Rattus norvegicus Signal peptide peptidase-like 2A (Sppl2a) [A0A0G2JYA3]

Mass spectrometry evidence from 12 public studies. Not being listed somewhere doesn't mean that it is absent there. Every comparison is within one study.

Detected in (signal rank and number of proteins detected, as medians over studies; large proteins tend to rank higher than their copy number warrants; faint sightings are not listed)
  NR8383 cells; no. 420 of 6000 (1 study)
  bone marrow mesenchymal stromal cells; no. 2100 of 7300 (1 study)
  atrial cardiomyocytes; no. 1900 of 4400 (1 study)
  oligodendrocyte precursor cells; no. 2300 of 3400 (1 study)
  cardiomyocytes; no. 2900 of 4800 (2 studies, 2700 to 3100)
  submandibular gland; no. 3100 of 4700 (1 study)
  heart; no. 4600 of 6700 (1 study)
  neurointermediate lobe of pituitary; no. 5000 of 7400 (2 studies, 4600 to 5300)

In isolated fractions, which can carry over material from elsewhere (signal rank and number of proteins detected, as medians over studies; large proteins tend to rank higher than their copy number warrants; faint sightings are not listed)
  L6 myoblasts, membranes; no. 1700 of 6200 (1 study)

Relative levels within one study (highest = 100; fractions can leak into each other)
  microvascular fragment spheroids 100, angiotumoroids 66, tumor cell spheroids 49